## Bis(5'-nucleosyl)-tetraphosphatase [asymmetrical] (Nudt2), Mus musculus

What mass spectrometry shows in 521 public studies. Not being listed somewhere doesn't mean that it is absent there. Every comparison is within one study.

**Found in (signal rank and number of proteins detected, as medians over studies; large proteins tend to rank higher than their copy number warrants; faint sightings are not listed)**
dentate gyrus — rank 660 of 4700 (1 study)
gonadal adipose tissue — rank 1000 of 6400 (1 study)
large intestine — rank 1200 of 7300 (1 study)
rectus femoris muscle — rank 730 of 2700 (1 study)
left ventricle — rank 1100 of 4800 (5 studies, 920 to 1200)
right ventricle — rank 1100 of 4800 (4 studies, 990 to 1400)
iKras PDAC cells — rank 1100 of 5100 (1 study)
lens fiber cells — rank 790 of 2300 (1 study)
Hepa 1-6 cells — rank 1300 of 6100 (2 studies, 900 to 1700)
midbrain — rank 1200 of 5100 (1 study)
MIN6 cells — rank 1600 of 8300 (1 study)
primary myoblasts — rank 1400 of 6000 (1 study)
left atrium — rank 1400 of 5300 (2 studies, 1200 to 1600)
BV-2 cells — rank 1400 of 5200 (2 studies)
heart infarct border zone — rank 1000 of 2900 (1 study)
astrocytes — rank 1600 of 6800 (2 studies, 1500 to 1700)
C2C12 myotubes — rank 1200 of 3700 (4 studies, 200 to 3200)
primary neurons — rank 2000 of 9200 (1 study)
heart left ventricle — rank 1200 of 3200 (6 studies, 960 to 2200)
cardiomyocytes — rank 1400 of 3900 (2 studies, 850 to 1900)
peritoneal macrophages — rank 1800 of 6800 (1 study)
neocortex — rank 1600 of 5100 (1 study)
soleus muscle — rank 1500 of 4500 (6 studies, 860 to 2100)
skeletal muscle — rank 1300 of 3600 (11 studies, middle half 1100 to 1600)
right atrium — rank 1700 of 5500 (2 studies, 1300 to 2000)
lens — rank 1200 of 3100 (2 studies, 1100 to 1400)
sciatic nerve — rank 1800 of 6400 (5 studies, 1400 to 3100)
cortico-hippocampal neurons — rank 1400 of 3800 (1 study)
prostate — rank 1300 of 3100 (2 studies, 1200 to 1300)
small cell lung cancer cells — rank 1700 of 5700 (1 study)
pancreatic cancer organoids — rank 1600 of 5100 (1 study)
nucleus accumbens — rank 1400 of 3600 (2 studies, 1300 to 1500)
embryonic cerebral cortex — rank 1800 of 6200 (2 studies)
heart — rank 1400 of 3700 (29 studies, middle half 1200 to 1700)
cortex — rank 1500 of 4200 (3 studies, 1300 to 2000)
gastrocnemius muscle — rank 1400 of 3800 (4 studies, 1300 to 1700)
peripheral nerve — rank 1300 of 2900 (1 study)
quadriceps muscle — rank 1600 of 4200 (2 studies, 1200 to 1900)
spinal cord macrophages — rank 2200 of 8400 (1 study)
saliva — rank 1300 of 2700 (1 study)
hypothalamus — rank 1900 of 6200 (6 studies, 1200 to 2700)
retinal progenitor cells — rank 1700 of 4700 (1 study)
LM3 cells — rank 1900 of 5800 (1 study)
cortical cultures (Mus musculus with Human alphaherpesvirus 1) — rank 1600 of 4100 (1 study)
cortical cultures — rank 1600 of 4200 (1 study)
muscle — rank 1500 of 3500 (2 studies, 1200 to 1800)
calvarial osteoblasts — rank 1800 of 4800 (1 study)
brown adipose tissue — rank 1700 of 4600 (9 studies, middle half 1700 to 1900)
cerebellum — rank 2000 of 6300 (6 studies, 1200 to 2500)
cultured microglia — rank 2100 of 7000 (1 study)
epididymal white adipose tissue — rank 2000 of 6200 (3 studies, 1500 to 2500)
8-cell embryo — rank 1300 of 2400 (1 study)
cortical neurons — rank 2000 of 5500 (7 studies, 1300 to 5900)
anterior presomitic mesoderm — rank 2300 of 7500 (1 study)
kidney — rank 2000 of 5500 (22 studies, middle half 1500 to 2200)
neural progenitor cells — rank 1800 of 4600 (2 studies, 1000 to 2600)
Hoxb8-derived macrophages — rank 1900 of 5100 (2 studies, 1600 to 2200)
somites — rank 2400 of 7500 (1 study)
cerebral cortex — rank 1900 of 4800 (12 studies, middle half 1800 to 2500)
sperm — rank 1800 of 4200 (3 studies, 1200 to 2100)
brain — rank 2000 of 5400 (37 studies, middle half 1600 to 2700)
reprogrammed hepatocytes — rank 1700 of 3800 (1 study)
retina — rank 1900 of 4500 (9 studies, middle half 1600 to 2300)
Paneth cells (Mus musculus with Salmonella enterica) — rank 1900 of 4600 (1 study)
alveolar macrophages — rank 1800 of 4000 (1 study)
1-cell embryo — rank 1400 of 2500 (1 study)
corpus callosum — rank 2000 of 5100 (2 studies, 2000 to 2100)
Paneth cells — rank 1900 of 4600 (1 study)
immortalized bone marrow-derived macrophages — rank 1900 of 4400 (3 studies, 1800 to 2900)
tibialis anterior muscle — rank 1400 of 2500 (2 studies, 1200 to 1700)
posterior presomitic mesoderm — rank 2400 of 7400 (1 study)
skeletal muscle fibers — rank 1200 of 1800 (1 study)
2-cell embryo — rank 1400 of 2200 (1 study)
kidney tubules — rank 2200 of 6100 (2 studies, 2100 to 2300)
activated splenocytes — rank 2100 of 5000 (1 study)
striatum — rank 2200 of 5700 (7 studies, 1200 to 3400)
small intestine epithelium — rank 2000 of 4900 (1 study)
hippocampus — rank 2000 of 4500 (32 studies, middle half 1400 to 2300)
testis — rank 2200 of 5500 (8 studies, middle half 1900 to 3100)
marginal zone B cells — rank 2100 of 4900 (1 study)
medial prefrontal cortex — rank 1500 of 2400 (1 study)
splenic marginal zone B cells — rank 2100 of 4900 (1 study)
splenic red pulp macrophages — rank 2400 of 6400 (1 study)
frontal cortex — rank 2200 of 5400 (2 studies, 2100 to 2300)
intestinal organoids — rank 2200 of 5300 (2 studies, 2100 to 2400)
pancreas — rank 2500 of 7000 (3 studies, 1300 to 3400)
bone marrow-derived macrophages — rank 2300 of 5600 (10 studies, middle half 1900 to 2700)
subcutaneous adipose tissue — rank 2400 of 6200 (2 studies)
macrophages — rank 2300 of 5500 (2 studies, 1300 to 3200)
4-cell embryo — rank 1400 of 2000 (1 study)
visceral adipose tissue — rank 2500 of 6400 (2 studies, 2400 to 2500)
Ba/F3 cells — rank 2200 of 5300 (2 studies, 2000 to 2500)
lung tumor — rank 2300 of 5500 (1 study)
thalamus — rank 2900 of 8800 (1 study)
full-grown oocytes — rank 1900 of 3800 (2 studies, 1800 to 2000)
peritoneal mast cells — rank 2100 of 4700 (1 study)
spinal cord — rank 1800 of 3500 (3 studies, 1100 to 2300)
urine — rank 1400 of 2000 (1 study)
pericytes — rank 2200 of 5000 (1 study)
hippocampal CA pyramidal cell layer — rank 1900 of 3800 (1 study)
liver — rank 2300 of 5200 (64 studies, middle half 1800 to 2700)
cultured hippocampal neurons — rank 2100 of 4400 (1 study)
hematopoietic progenitor cells — rank 2500 of 6600 (1 study)
jejunum — rank 2700 of 7600 (2 studies, 2500 to 3000)
bEnd.3 cells — rank 2300 of 5300 (2 studies, 2200 to 2400)
MII oocytes — rank 1500 of 2300 (1 study)
adipose tissue — rank 2500 of 6500 (1 study)
hippocampal neurons — rank 2700 of 7300 (2 studies, 1700 to 3700)
blood plasma — rank 1600 of 2400 (1 study)
Hoxb8-derived neutrophils — rank 2000 of 3900 (1 study)
mIMCD3 cells — rank 2300 of 5400 (1 study)
morula — rank 1800 of 3300 (1 study)
brain endothelial cells — rank 2400 of 5500 (3 studies, 2200 to 2700)
alveolar type 2 cells — rank 2000 of 3700 (1 study)
cecum — rank 2100 of 4200 (1 study)
stomach — rank 2800 of 7700 (3 studies, 1500 to 3400)
brainstem — rank 2300 of 5000 (2 studies, 2200 to 2400)
lung adenocarcinoma cells — rank 2400 of 5500 (1 study)
subcutaneous white adipose tissue — rank 2500 of 6100 (3 studies, 1200 to 2800)
colon — rank 2200 of 4400 (8 studies, middle half 1800 to 2200)
dentate gyrus granule cell layer — rank 2000 of 3700 (1 study)
CLU177 cells — rank 2100 of 4100 (1 study)
ovary — rank 2700 of 6900 (2 studies, 2700 to 2800)
lung fibroblasts — rank 2800 of 7100 (1 study)
olfactory bulb — rank 2000 of 3600 (3 studies, 1400 to 2000)
NCU10K cells — rank 2000 of 3600 (1 study)
GT1-7 cells — rank 2000 of 3700 (1 study)
lung — rank 2700 of 6300 (13 studies, middle half 2100 to 2900)
distal colon — rank 2600 of 6000 (1 study)
pancreatic epithelial cells — rank 2500 of 5400 (1 study)
microglia — rank 2600 of 6100 (8 studies, middle half 1800 to 2800)
blastocyst — rank 2200 of 4300 (2 studies, 1900 to 2500)
mammary tumor cells — rank 1800 of 2700 (1 study)
hepatoma cells — rank 3200 of 8600 (1 study)
diaphragm — rank 2700 of 6100 (1 study)
oocytes and preimplantation embryos — rank 1800 of 2600 (1 study)
Purkinje cells — rank 1800 of 2600 (1 study)
sublingual gland — rank 2200 of 3900 (1 study)
submandibular gland — rank 2200 of 3900 (1 study)
CD4+ T cells — rank 3000 of 7100 (5 studies, 1300 to 4900)
granulosa cells — rank 2000 of 3200 (1 study)
RAW264.7 cells — rank 2600 of 5300 (3 studies, 2300 to 2600)
mini-oocytes — rank 2800 of 6000 (1 study)
embryonic fibroblasts — rank 2800 of 5900 (20 studies, middle half 2100 to 3800)
bone marrow — rank 3100 of 7600 (2 studies, 1300 to 5000)
small intestine — rank 2800 of 6000 (2 studies, 2600 to 3000)
AML cells — rank 2700 of 5600 (1 study)
neural retina — rank 2900 of 6200 (2 studies, 2500 to 3200)
neuroblastoma tumor — rank 3300 of 8200 (2 studies, 2800 to 3700)
MutuDC cells — rank 2900 of 6400 (1 study)
proximal colon — rank 2800 of 5900 (1 study)
nucleus pulposus — rank 2400 of 4300 (1 study)
round spermatids — rank 2900 of 6100 (2 studies, 2800 to 3000)
spleen — rank 3300 of 7800 (8 studies, middle half 2100 to 3800)
prefrontal cortex — rank 2900 of 6200 (3 studies, 2700 to 3100)
gastruloids — rank 2700 of 5000 (1 study)
cortical neurons (Mus musculus with West Nile virus) — rank 2600 of 4800 (1 study)
3T3-L1 adipocytes — rank 2100 of 3000 (1 study)
cytotoxic T cells — rank 3100 of 6600 (5 studies, 2900 to 3900)
glomeruli — rank 3700 of 9700 (1 study)
ileum — rank 3000 of 6100 (1 study)
head — rank 2900 of 5800 (1 study)
NIH-3T3 cells — rank 2700 of 4900 (5 studies, 1900 to 3900)
peritoneal exudate cells — rank 2600 of 4700 (1 study)
ventral tegmental area — rank 2200 of 3200 (1 study)
T cells — rank 3200 of 6800 (2 studies, 2100 to 4200)
cancer-associated fibroblasts — rank 2900 of 5500 (1 study)
colon epithelial cells — rank 3200 of 6800 (3 studies, 2200 to 4400)
fibroblasts — rank 3100 of 6400 (2 studies, 2600 to 3600)
osteoclasts — rank 2300 of 3400 (1 study)
bone marrow-derived dendritic cells — rank 2200 of 3200 (1 study)
intestine — rank 3400 of 7600 (3 studies, 2900 to 4300)
neural stem cells — rank 2500 of 4000 (3 studies, 2200 to 2600)
Th2 cells — rank 3300 of 7200 (1 study)
embryonic stem cells — rank 2900 of 5600 (13 studies, middle half 2600 to 3100)
γδT17 cells — rank 3000 of 6100 (1 study)
hepatocytes — rank 3200 of 6600 (3 studies, 2100 to 3800)
Hoxb8 progenitor cells — rank 2700 of 4800 (1 study)
spermatogonia — rank 3400 of 7300 (1 study)
B16 cells — rank 3000 of 5600 (1 study)
thymus — rank 3600 of 7900 (2 studies, 2800 to 4400)
spermatocytes — rank 3400 of 7000 (1 study)
gonadal white adipocytes — rank 3600 of 7600 (1 study)
blood progenitor cells — rank 3800 of 8300 (1 study)
MEF cells — rank 3000 of 5100 (1 study)
spinal cord stem cell cultures — rank 2900 of 4900 (1 study)
LLC cells — rank 3100 of 5500 (1 study)
IMG microglial cells — rank 3800 of 8100 (1 study)
AML12 cells — rank 2700 of 4100 (3 studies, 2000 to 4200)
kidney glomerulus — rank 4000 of 8800 (1 study)
forebrain — rank 3700 of 7600 (1 study)
tenocytes — rank 3400 of 6200 (1 study)
skin fibroblasts — rank 3100 of 5400 (1 study)
T-cell blasts — rank 2800 of 4100 (1 study)
thoracic aorta — rank 3800 of 7900 (1 study)
activated B cells — rank 3800 of 7800 (2 studies, 3600 to 4100)
immortalized macrophages — rank 3100 of 4900 (1 study)
pancreatic cancer cells — rank 3700 of 7100 (1 study)
muscle stem cells — rank 3600 of 6900 (1 study)
embryo — rank 3200 of 5400 (2 studies, 2900 to 3600)
aorta — rank 3000 of 4600 (2 studies, 2700 to 3400)
intestinal epithelial cells — rank 3800 of 7300 (1 study)
cardiac outflow tract — rank 3500 of 6200 (1 study)
dorsal root ganglion — rank 4000 of 7900 (3 studies, 2200 to 4300)
pancreatic islets — rank 3900 of 7200 (4 studies, 2400 to 4300)
MH22a cells — rank 3600 of 6300 (1 study)
preosteoclasts — rank 3500 of 5600 (1 study)
B16-F10 cells — rank 4000 of 7400 (1 study)
colon (Mus musculus with Citrobacter rodentium) — rank 3200 of 4700 (1 study)
podocytes — rank 4000 of 7400 (1 study)
B cells — rank 3900 of 6800 (2 studies, 3500 to 4200)
glomerulus — rank 3400 of 5300 (2 studies, 2900 to 4000)
CD8+ T cells — rank 3900 of 6900 (8 studies, middle half 3700 to 4100)
spleen B cells — rank 3800 of 5900 (2 studies, 3600 to 4100)
pluripotent stem cells — rank 4200 of 7000 (1 study)
BMA3.1A7 cells — rank 3900 of 5500 (1 study)
J774A.1 cells — rank 4100 of 5900 (1 study)
ML-1 cells — rank 4600 of 7000 (1 study)
mast cells — rank 4500 of 6600 (1 study)
embryo head — rank 4800 of 7400 (1 study)
cortical astrocytes — rank 4500 of 6500 (1 study)

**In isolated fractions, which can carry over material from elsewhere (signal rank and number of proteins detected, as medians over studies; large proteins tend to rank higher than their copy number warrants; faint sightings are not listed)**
cortical neuron neurites, neurites — rank 480 of 4500 (1 study)
cortical neuron soma, soma — rank 780 of 5800 (1 study)
hippocampus, cytosol — rank 990 of 7800 (1 study)
cerebral cortex, cytosol — rank 1100 of 8200 (1 study)
cerebral cortex, synaptosomes — rank 1700 of 8100 (1 study)
small intestinal epithelial cells, cytosol — rank 1400 of 4900 (1 study)
mesothelial cells, membranes — rank 1700 of 6000 (1 study)
hippocampus, synaptosomes — rank 2000 of 8100 (1 study)
liver, cytoplasm — rank 1800 of 6600 (1 study)
gonadal white adipocytes, culture medium — rank 1900 of 6900 (1 study)
bone marrow, cytoplasm — rank 2100 of 8000 (1 study)
brain microvessels, microvascular fragments — rank 2300 of 9100 (1 study)

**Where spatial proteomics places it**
mitochondrion — cortical neurons, primary neurons
cytoplasm — liver

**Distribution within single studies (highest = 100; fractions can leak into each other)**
kidney 100, lung 46, thymus 32
heart 100, skeletal muscle 59, brain 50, gonadal adipose tissue 25, down to small intestine 10
dorsal spinal cord 100, sciatic nerve 95, dorsal root ganglion 25, paw skin 17
fractions of neural stem cells: cytosol 100, whole 46, nucleus 7

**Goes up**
secreted proteins in concentrated culture supernatant of mouse 9091 pancreatic cancer cells | trametinib plus nintedanib (3 days) vs untreated | 2.3x (n=3)
secreted proteins in concentrated culture supernatant of mouse 9091 pancreatic cancer cells | trametinib plus nintedanib (7 days) vs untreated | 1.6x (n=3)
primary B cells from mouse lymph nodes | activated vs naive | 1.5x (n=3)
splenic CD23+ B cells from mice, purified and stimulated in vitro | TLR9 ligand added vs none, in wild-type B cells stimulated with anti-IgM and anti-CD40 | 1.3x (n=4)
splenic CD23+ B cells from mice, purified and stimulated in vitro | TLR9 ligand added vs none, in Rock1 knockout B cells stimulated with anti-IgM and anti-CD40 | 1.3x (n=4)
B cells purified from lymph nodes of adult C57BL/6 mice | anti-CD40 (40 h) vs naive | 1.5x (n=3)
B cells purified from lymph nodes of adult C57BL/6 mice | anti-IgM + anti-CD40 (40 h) vs naive | 1.6x (n=3)
B cells purified from lymph nodes of adult C57BL/6 mice | anti-IgM + anti-CD40 + IL-4 (40 h) vs naive | 1.5x (n=3)
mouse embryonic fibroblasts and early iPSC colonies during reprogramming with Yamanaka factors | day 3 vs day 0 of reprogramming, wild-type | 2.8x (n=3)
mouse embryonic fibroblasts and early iPSC colonies during reprogramming with Yamanaka factors | day 3 vs day 0 of reprogramming, CYLD-deficient | 2.4x (n=3)
mouse embryonic stem cell-derived gastruloids | 96 h vs 0 h | 1.6x (n=3)
neutrophils differentiated from mouse Hoxb8 cells for 4 days vs mouse Hoxb8 cell-derived progenitors, before differentiation | day 4 neutrophils vs day 0 progenitors, control cells | 1.6x (n=3)
mouse kidney medullary (KM) cells | ethanol vs untreated, in wild-type cells | 2.2x (n=3)
ultrapure mitochondria isolated from liver of adult male C57BL/6N mice on a chow diet | IMT vs vehicle, both on a chow diet | 2.5x (n=3)
distant normal liver tissue of mice with hepatocellular carcinoma | HCC recurrence vs no recurrence | 1.9x (n=7)
cultured primary mouse mast cells | IL-4 and IL-33 vs untreated | 1.7x (n=4)
cultured primary mouse mast cells | IgE, IL-4 and IL-33 vs untreated | 2.1x (n=4)
24 h urine collections from adult LRP2(fl/fl);apoE-Cre mice | proximal tubule megalin deletion vs Cre-negative control, before cardiac arrest and CPR | 3.8x (n=2)

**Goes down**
bone marrow cells isolated from mice | Nudt2 knockout vs wild type | quantified only in wild type (n=3)
primary CD4+ T cells from mice transduced with an empty vector | CD3/CD28 activation for 24 h vs non-stimulated, empty vector | 1.7x (n=4)
primary CD4+ T cells from mice transduced with an empty vector | CD3/CD28 activation for 48 h vs non-stimulated, empty vector | 1.7x (n=4)
EpCAM+ colonic epithelial cells sorted from distal colon of C57BL/6 mice | wild-type C. rodentium-attached cells (6 dpi) vs uninfected | 1.9x (n=3)
EpCAM+ colonic epithelial cells sorted from distal colon of C57BL/6 mice | CRM12 C. rodentium-attached cells (6 dpi) vs uninfected | 1.6x (n=3)
mouse embryonic fibroblasts and early iPSC colonies during reprogramming with Yamanaka factors | CYLD-deficient vs wild-type, day 3 of reprogramming | 1.8x (n=3)
mouse embryonic fibroblasts and early iPSC colonies during reprogramming with Yamanaka factors | CYLD-deficient vs wild-type, day 4 of reprogramming | 2.2x (n=3)
NP-40 soluble fraction of left ventricles of 14-17 week old mice | Rbm20 R636Q knock-in vs wild type | 1.3x (n=6)
intestinal epithelial cells isolated from the colon of mice | wild-type Citrobacter rodentium infection vs uninfected | 1.5x (n=2)
oocyte-like cells (mini-oocytes) induced in culture from mouse embryonic stem cells vs fully grown oocytes collected from ovaries of mice | 4F mini-oocytes (day 21) vs in vivo fully grown oocytes | 1.7x (n=3)
oocyte-like cells (mini-oocytes) induced in culture from mouse embryonic stem cells vs fully grown oocytes collected from ovaries of mice | 8F mini-oocytes (day 21) vs in vivo fully grown oocytes | 1.6x (n=3)
right ventricle of mice | Pkp2 conditional knockout vs control | 1.4x (n=5)

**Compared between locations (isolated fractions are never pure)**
Mus musculus | brain capillary fraction vs whole brain lysate | quantified only in whole brain (n=4)
Mus musculus | isolated brain endothelial cells vs full brain tissue | 2.6x lower (n=4)
Mus musculus | dorsal spinal cord vs dorsal root ganglia | 4x higher (n=6)
Mus musculus | lung vs kidney | 2.3x lower (n=3)
mouse neural stem cells | nucleus vs whole cell input | 6.3x lower (n=4)
mouse neural stem cells | nucleus vs cytosol | 14x lower (n=4)
Mus musculus | sorted mast cells vs total peritoneal exudate cells | 1.7x higher (n=6)
Mus musculus | pDC vs cDC2 | 1.8x higher (n=4)
heart tissue of mice | right atrium vs right ventricle | 1.7x lower (n=3)